## Labeo rohita ROHU_019264 40S ribosomal protein S6 [A0A498NBX9]

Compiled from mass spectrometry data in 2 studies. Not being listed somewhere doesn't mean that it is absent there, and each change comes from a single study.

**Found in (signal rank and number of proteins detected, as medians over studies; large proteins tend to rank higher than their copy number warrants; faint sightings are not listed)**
- intestine	rank 640 of 2000 (1 study)
- kidney (Labeo rohita with Edwardsiella tarda)	rank 370 of 660 (1 study)
- kidney	rank 560 of 820 (1 study)